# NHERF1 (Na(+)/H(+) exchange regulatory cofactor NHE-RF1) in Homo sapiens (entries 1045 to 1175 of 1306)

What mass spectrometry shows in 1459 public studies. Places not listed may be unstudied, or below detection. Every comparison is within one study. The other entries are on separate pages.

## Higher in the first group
• day 8 vs day 0 of neuronal induction, 2D culture — human ReNcell neural stem cells differentiated into neurons — 2-fold (n=2)
• day 3 vs day 0 of neuronal induction, 3D culture — human ReNcell neural stem cells differentiated into neurons — 1.5-fold (n=2)
• palbociclib alone (enlarged) vs palbociclib plus Torin1 for 6 days — human RPE1 cells arrested in G1 with palbociclib — 2-fold (n=3)
• enlarged cells vs contact-inhibited cells, both in palbociclib for 6 days — human RPE1 cells arrested in G1 with palbociclib — 1.8-fold (n=3)
• CTCF degradation by IAA (24 h) vs untreated — human SEM B-cell acute lymphoblastic leukemia cells carrying an auxin-inducible degron on CTCF — 1.3-fold (n=3)
• CTCF degradation by IAA (48 h) vs untreated — human SEM B-cell acute lymphoblastic leukemia cells carrying an auxin-inducible degron on CTCF — 1.5-fold (n=3)
• 500 nM decitabine vs untreated — human SKOV3-IP1 ovarian cancer cells — 1.6-fold (n=3)
• periprosthetic joint infection vs non-infectious arthroplasty failure — sonicate fluid from arthroplasty components removed at revision surgery from people — 1.8-fold (n=24)
• elexacaftor/tezacaftor/ivacaftor therapy (3 months) vs before therapy, in cystic fibrosis — sputum of adults and adolescents — 1.5-fold (n=33)
• ELX/TEZ/IVA treatment vs baseline before treatment — sputum of people with cystic fibrosis — 1.7-fold (n=23)
• early-onset Alzheimer's disease vs age-matched cognitively unimpaired younger controls — post-mortem middle temporal lobe grey matter from human donors — 2.1-fold (n=11)
• U266 EVs vs MM.1s EVs — extracellular vesicles from human U266 multiple myeloma cells vs extracellular vesicles from human MM.1s multiple myeloma cells — 2.3-fold (n=3)
• Crohn's disease vs healthy controls — urine of human adults — 1.8-fold (n=50)
• reconditioning with whole blood vs decellularized — tissue-engineered human veins — 2.3-fold (n=15)

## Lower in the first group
• 22Rv1 prostate cancer cells vs benign RWPE-1 cells, both in MEM — human 22Rv1 prostate cancer cells vs human RWPE-1 benign prostate epithelial cells — 4.4-fold (n=3)
• adrenocortical tumour vs normal adrenal tissue — adrenal gland tissue from children — 2.5-fold (n=32)
• TGF-β1 (2 ng/ml, days 7-13) vs untreated, both at day 13 — primary human alveolar type 2 epithelial cells cultured in decellularized human lung slices (newly synthesized proteins) — 4.6-fold (n=4)
• EBV infection (2 days) vs uninfected — primary B cells isolated from human peripheral blood and cultured — 1.6-fold (n=3)
• EBV infection (4 days) vs uninfected — primary B cells isolated from human peripheral blood and cultured — 2-fold (n=3)
• EBV infection (7 days) vs uninfected — primary B cells isolated from human peripheral blood and cultured — 2-fold (n=3)
• EBV infection (14 days) vs uninfected — primary B cells isolated from human peripheral blood and cultured — 1.8-fold (n=3)
• EBV infection (28 days) vs uninfected — primary B cells isolated from human peripheral blood and cultured — 1.9-fold (n=3)
• ARDS vs healthy control — sorted CD14++CD16- classical blood monocytes of adults — 1.5-fold (n=4)
• BT-549 triple-negative breast cancer cells vs non-tumorigenic MCF-10A cells — human BT-549 breast cancer cells vs human MCF-10A breast epithelial cells — 1.7-fold (n=9)
• day 25 vs day 0 of differentiation — human cerebral organoids derived from stem cells — 2.5-fold (n=4)
• day 43 vs day 0 of differentiation — human cerebral organoids derived from stem cells — 2.8-fold (n=4)
• day 70 vs day 0 of differentiation — human cerebral organoids derived from stem cells — 3.2-fold (n=4)
• day 120 vs day 0 of differentiation — human cerebral organoids derived from stem cells — 3.1-fold (n=4)
• colon tumour vs non-tumour mucosa — extracellular vesicles isolated from the interstitium of human colon tissue — 3.4-fold (n=10)
• neurons vs neural progenitor cells — cortical neurons differentiated from human induced pluripotent stem cells vs neural progenitor cells differentiated from human induced pluripotent stem cells — 4.4-fold (n=6)
• cortical organoids (IDMA medium) vs undifferentiated iPSCs — 10-week cortical organoids differentiated from human induced pluripotent stem cells vs human induced pluripotent stem cells (UCLiOO017-A-1 line) — 12-fold (n=3)
• cortical organoids (BrainPhys medium) vs undifferentiated iPSCs — 10-week cortical organoids differentiated from human induced pluripotent stem cells vs human induced pluripotent stem cells (UCLiOO017-A-1 line) — 47-fold (n=3)
• CHIP knockout vs wild type, both with DMSO — human cultured cell line — 1.7-fold (n=3)
• CHIP knockout vs wild type, both treated with 17-AAG — human cultured cell line — 1.7-fold (n=3)
• Barrett's esophagus vs normal esophagus — esophageal biopsies from humans — 2.2-fold (n=5)
• STIL vs FOXJ1-negative epithelium — laser-microdissected epithelial cells from human fallopian tube lesions and high-grade serous carcinoma — 2.4-fold (n=8)
• invasive carcinoma vs FOXJ1-negative epithelium — laser-microdissected epithelial cells from human fallopian tube lesions and high-grade serous carcinoma — 1.6-fold (n=6)
• V8 protease (24 h) vs vehicle control — culture medium of human HaCaT keratinocytes — 1.7-fold (n=5)
• MRPS27 knockout vs wild type — human HEK293 cells — 1.6-fold (n=4)
• MRPS31 knockout vs wild type — human HEK293 cells — 1.5-fold (n=4)
• ATP5F1B knockout vs wild type — human HEK293 cells — 1.5-fold (n=3)
• MG132 vs DMSO in cysteine-free medium — human HEK293T cells — 1.7-fold (n=4)
• day 11 vs day 7 of culture — human hematopoietic stem cells cultured ex vivo — 2.5-fold (n=4)
• HNF4A DNA-binding domain deletion vs wild type, at day 9 — hepatic progenitor cells (day 9 of differentiation) derived from human embryonic stem cells — 2.8-fold (n=4)
• vaccinia virus infection (18 h) vs mock — human HFFF-TERT fibroblasts, cell-surface glycoprotein enrichment — 2.6-fold (n=2)
• Torin2 (24 h) vs DMSO — human HMC3 microglial cells — 1.5-fold (n=3)
• RSL3 vs vehicle (DMSO) — human HT-1080 fibrosarcoma cells — 1.3-fold (n=3)
• MERS-CoV infection (24 h) vs mock — human Huh7 hepatoma cells — 1.4-fold (n=3)
• ulcer edge vs paired non-involved tissue — ileal biopsies from patients with Crohn's disease — 1.6-fold (n=8)
• Inflachromene (5 days) vs untreated — proliferative early-passage human IMR90 lung fibroblasts — 1.5-fold (n=3)
• Ngn2-induced neurons (18 days) vs hiPSCs — human hiPSC-derived Ngn2-induced neurons vs human hiPSCs — 13-fold (n=2)
• day 1 vs day 0 of neuronal differentiation — H9 human embryonic stem cells differentiating into induced neurons by NGN2 induction — 1.7-fold (n=2)
• day 2 vs day 0 of neuronal differentiation — H9 human embryonic stem cells differentiating into induced neurons by NGN2 induction — 1.9-fold (n=2)
• day 4 vs day 0 of neuronal differentiation — H9 human embryonic stem cells differentiating into induced neurons by NGN2 induction — 2.3-fold (n=2)
• day 6 vs day 0 of neuronal differentiation — H9 human embryonic stem cells differentiating into induced neurons by NGN2 induction — 2.9-fold (n=2); this study has 3 more such comparisons
• 9 days of differentiation vs undifferentiated iPSCs — human iPSC-derived NGN2-induced glial-free excitatory neurons (igNeurons) differentiated from iPSCs — 3-fold (n=3)
• day 15 vs day 9 of differentiation — human iPSC-derived NGN2-induced glial-free excitatory neurons (igNeurons) differentiated from iPSCs — 2.2-fold (n=3)
• day 40 neurons vs undifferentiated iPSCs — human iPSC-derived NGN2-induced glial-free excitatory neurons (igNeurons) differentiated from iPSCs — 25-fold (n=3)
• day 7 of neuronal induction vs undifferentiated iPSCs — human iPSC-derived cells carrying doxycycline-inducible NGN2, cultured feeder-free — 4.6-fold (n=3)
• day 14 of neuronal induction vs undifferentiated iPSCs — human iPSC-derived cells carrying doxycycline-inducible NGN2, cultured feeder-free — 6.3-fold (n=3)
• ischemia-reperfusion stage 2 vs normal tissue — human intestine tissue — 2.6-fold (n=3)
• TNFα and IL-1β stimulation (14 days) vs unstimulated — small extracellular vesicles from the supernatant of human iPSC-derived astrocytes — 2-fold (n=5)
• day 60 vs day 5 of maturation, wild type — human iPSC-derived cardiomyocytes — 28-fold (n=3)
• day 60 vs day 5 of maturation, cTnC D65A mutant — human iPSC-derived cardiomyocytes — 19-fold (n=3)
• iPSC-derived endothelial cells (day 21) vs undifferentiated iPSCs — human iPSC-derived endothelial cells vs human induced pluripotent stem cells — 25-fold (n=3)
• passage 0 vs day 17 of differentiation — human induced pluripotent stem cells differentiated into keratinocytes in culture — 1.6-fold (n=5)
• day 3 of neuronal differentiation vs undifferentiated iPSCs — human KOLF2.1J iPSCs differentiated into neurons in culture — 2.9-fold (n=5)
• day 7 of neuronal differentiation vs undifferentiated iPSCs — human KOLF2.1J iPSCs differentiated into neurons in culture — 13-fold (n=5)
• day 10 of neuronal differentiation vs undifferentiated iPSCs — human KOLF2.1J iPSCs differentiated into neurons in culture — 8.3-fold (n=5)
• day 14 of neuronal differentiation vs undifferentiated iPSCs — human KOLF2.1J iPSCs differentiated into neurons in culture — 23-fold (n=5); this study has 2 more such comparisons
• day 1 vs day 0 of doxycycline-induced NGN3 differentiation — human NGN3-inducible iPSC-derived neurons (NGN3m line) differentiated in culture — 1.9-fold (n=3)
• day 3 vs day 0 of doxycycline-induced NGN3 differentiation — human NGN3-inducible iPSC-derived neurons (NGN3m line) differentiated in culture — 3.4-fold (n=3)
• day 5 vs day 0 of doxycycline-induced NGN3 differentiation — human NGN3-inducible iPSC-derived neurons (NGN3m line) differentiated in culture — 3.3-fold (n=3)
• erdafitinib-resistant vs parental — human JMSU1 bladder cancer cells — 1.6-fold (n=3)
• chronic BRAF-inhibitor resistant vs parental, both DMSO-treated — human K029A melanoma cells — 1.4-fold (n=3)
• PMA vs untreated, in SNORD127-inactivated cells — human K562 cells with SNORD127 gene inactivated — 2.5-fold (n=3)
• PMA vs untreated, in SNORD98-inactivated cells — human K562 cells with SNORD98 gene inactivated — 1.7-fold (n=4)
• PMA vs untreated, in SNORD91A-inactivated cells — human K562 cells with SNORD91A gene inactivated — 2-fold (n=4)
• imatinib-resistant ImR vs parental K562, both drug-free — human K562 chronic myeloid leukemia cells and their imatinib-resistant derivative ImR — 1.8-fold (n=4)
• chromophobe renal cell carcinoma tumour vs adjacent healthy kidney tissue — adjacent non-tumour kidney tissue from patients with chromophobe renal cell carcinoma — 6.9-fold (n=10)
• diabetic kidney disease vs non-diseased kidney — formalin-fixed paraffin-embedded kidney explant tissue from humans — 1.9-fold (n=5)
• day 34 vs day 22 of differentiation — kidney organoids differentiated from human induced pluripotent stem cells — 4.1-fold (n=3)
• LNCaP prostate cancer cells vs benign RWPE-1 cells, both in MEM — human LNCaP prostate cancer cells vs human RWPE-1 benign prostate epithelial cells — 2-fold (n=3)
• fibrotic uninvolved airways vs non-fibrotic control airways — airway cells laser-microdissected from human lung tissue sections — 1.8-fold (n=6)
• M1 macrophages vs monocytes — monocyte-derived myeloid cells from healthy human blood donors vs monocytes from healthy human blood donors — 4.2-fold (n=3)
• M2 macrophages vs monocytes — monocyte-derived myeloid cells from healthy human blood donors vs monocytes from healthy human blood donors — 4.8-fold (n=3)
• co-culture with MDA-MB-231 cells (24 h, Transwell) vs culture alone — human MCF7 breast cancer cells — 1.4-fold (n=3)
• FGF2 (24 h) vs control — human MCF-7 breast cancer cells — 1.6-fold (n=3)
• FGF4 (24 h) vs control — human MCF-7 breast cancer cells — 1.8-fold (n=3)
• co-culture with neural progenitor cells vs spheroids alone — human MCF-7 breast cancer cells FACS-sorted from 3D spheroids — 1.9-fold (n=4)
• long-term estrogen-deprived (LTED) vs parental, both serum-starved and unstimulated — human MCF7 breast cancer cells — 2.2-fold (n=3)
• tamoxifen-resistant (TAMR) vs parental, both serum-starved and unstimulated — human MCF7 breast cancer cells — 2.2-fold (n=3)
• long-term estrogen-deprived (LTED) cells in their own estrogen-free medium vs parental cells in normal medium — human MCF7 breast cancer cells — 1.9-fold (n=3)
• tamoxifen-resistant (TAMR) cells with 4-hydroxytamoxifen vs parental cells in normal medium — human MCF7 breast cancer cells — 1.7-fold (n=3)
• long-term estrogen deprivation vs parental regular medium — human MCF7 breast cancer cells — 2.7-fold (n=3)
• fulvestrant (15 days) vs untreated — human MCF7 breast cancer cells — 2.5-fold (n=3)
• CPYPP (10 µM, 24 h) vs untreated — human MDA-MB-435 cells — 1.5-fold (n=2)
• 100 nM crenolanib vs DMSO control — extracellular vesicles secreted by human MOLM-14 acute myeloid leukemia cells — 2.5-fold (n=3)
• 10 nM crenolanib plus 50 nM HPI-1 vs DMSO control — extracellular vesicles secreted by human MOLM-14 acute myeloid leukemia cells — 2-fold (n=3)
• differentiation time point 10 vs time point 1 — human iPSC-derived patterned motor neurons — 3-fold (n=2)
• day 10 vs day 1 of differentiation, without IGF1 — primary human myotubes differentiated in culture from skeletal muscle myoblasts in serum-free medium — 2.2-fold (n=4)
• day 10 vs day 1 of differentiation, with IGF1 — primary human myotubes differentiated in culture from skeletal muscle myoblasts in serum-free medium — 1.7-fold (n=4)
• neural progenitor cells vs pluripotent stem cells — neural progenitor cells differentiated from human induced pluripotent stem cells vs human induced pluripotent stem cells — 3.3-fold (n=6)
• day 21 neural stem cells vs day 0 iPSCs — 3D neural stem cell spheroids derived from human SBAD2 iPSCs by neural induction vs human SBAD2 induced pluripotent stem cells — 1.7-fold (n=5)
• long-term zinc treatment vs untreated — human PC-3 prostate cancer cells — 2.2-fold (n=3)
• PC3 prostate cancer cells vs benign RWPE-1 cells, both in MEM — human PC3 prostate cancer cells vs human RWPE-1 benign prostate epithelial cells — 1.6-fold (n=3)
• signet ring carcinoma cells vs non-cancerous epithelial cells — laser-microdissected cells from formalin-fixed prostate tissue of a patient with signet ring cell carcinoma — 3.9-fold (n=3)
• KSFM vs MEM culture medium in RWPE-1 cells — human RWPE-1 benign prostate epithelial cells — 2.6-fold (n=3)
• rosiglitazone vs DMSO (4 days) — in vitro differentiated human SGBS adipocytes — 1.7-fold (n=4)
• rosiglitazone vs DMSO (8 days) — in vitro differentiated human SGBS adipocytes — 2-fold (n=3)
• 10 µM TBBPA vs DMSO (8 days) — in vitro differentiated human SGBS adipocytes — 2.3-fold (n=4)
• 10 µM TCBPA vs DMSO (8 days) — in vitro differentiated human SGBS adipocytes — 1.6-fold (n=4)
• 10 µM TCBPS vs DMSO (8 days) — in vitro differentiated human SGBS adipocytes — 1.6-fold (n=4)
• differentiated vs undifferentiated, wild type — human SH-SY5Y neuroblastoma cells — 1.7-fold (n=3)
• retinoic acid in 10% FBS for 6 days vs undifferentiated — human SH-SY5Y neuroblastoma cells — 1.8-fold (n=3)
• retinoic acid then retinoic acid plus TPA in 10% FBS for 6 days vs undifferentiated — human SH-SY5Y neuroblastoma cells — 1.8-fold (n=3)
• abrocitinib 4 weeks vs before treatment, lesional skin — skin tape strips from adults with moderate-to-severe atopic dermatitis, abrocitinib arm — 2.5-fold (n=11)
• 4 days vs 0 min of differentiation — human pluripotent stem cells differentiating into cerebral organoids — 2-fold (n=4)
• 8 days vs 0 min of differentiation — human pluripotent stem cells differentiating into cerebral organoids — 2.2-fold (n=4)
• chronic vs acute stimulation at day 6 — in vitro stimulated primary human T cells — 1.9-fold (n=3)
• chronic vs acute stimulation at day 8 — in vitro stimulated primary human T cells — 2-fold (n=3)
• Sjögren's syndrome dry eye vs healthy subjects — tear fluid collected on Schirmer strips from human adults — 2.2-fold (n=6)
• PMA-differentiated M0 macrophages vs undifferentiated THP-1 monocytes — PMA-differentiated human THP-1 macrophages vs human THP-1 cells — 2.9-fold (n=3)
• prostratin vs untreated — human U1 promonocytic cells latently infected with HIV-1 — 1.4-fold (n=3)

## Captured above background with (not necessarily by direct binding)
• mycBirA*-Rab11a vs mycBirA* alone — streptavidin pull-downs from human A2780 ovarian cancer cells expressing mycBirA* — quantified only in Rab11a (n=4)
• mycBirA*-Rab25 vs mycBirA* alone — streptavidin pull-downs from human A2780 ovarian cancer cells expressing mycBirA* — quantified only in Rab25 (n=4)
• CLN3-HA pull-down under starvation vs control pull-down — anti-HA immunoprecipitates from human ARPE19 cells with doxycycline-inducible CLN3-HA — 2.5-fold (n=3)
• APEX2-CFTR WT pull-down vs non-transfected cells — streptavidin pull-downs of biotinylated proteins from human HEK293 cells — quantified only in APEX2-CFTR WT (n=3)
• TurboID-CFTR WT pull-down vs non-transfected cells — streptavidin pull-downs of biotinylated proteins from human HEK293 cells — quantified only in TurboID-CFTR WT (n=4)
• anti-CCT3 IP vs mock IgG IP, nuclear fraction — pull-downs from the nuclear fraction of DSP-crosslinked human HEK293-F cells — quantified only in nucleus CCT3 (n=4)
• Kv1.3-TurboID fusion pull-down vs non-TurboID control pull-down — streptavidin pull-downs of biotinylated proteins from human Jurkat T cells — quantified only in Kv1.3-TurboID (n=3)